**Salmo salar Protein AMBP (LOC100136563)**

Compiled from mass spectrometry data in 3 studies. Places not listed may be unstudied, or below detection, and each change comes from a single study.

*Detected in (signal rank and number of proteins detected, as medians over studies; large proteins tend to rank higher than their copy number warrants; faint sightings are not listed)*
  blood serum | rank 93 of 440 (1 study)
  blood plasma | rank 120 of 370 (1 study)
  pituitary gland | rank 4200 of 9400 (1 study)